**aldh18a1.L (Delta-1-pyrroline-5-carboxylate synthase) in Xenopus laevis [A0A8J1L4D8]**

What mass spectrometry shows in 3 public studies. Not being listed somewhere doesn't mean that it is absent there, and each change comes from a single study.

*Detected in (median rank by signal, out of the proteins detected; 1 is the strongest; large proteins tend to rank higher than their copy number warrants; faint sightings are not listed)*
animal cap blastomeres	#120 of 740 (1 study)
oocytes	#730 of 5100 (1 study)

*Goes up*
Xenopus laevis A6-MCI kidney epithelial cells (inducible Multicilin) | dexamethasone (48 h) vs not induced | 2.2-fold (n=3)
Xenopus laevis A6-MCI kidney epithelial cells (inducible Multicilin) | dexamethasone (72 h) vs not induced | 2.4-fold (n=3)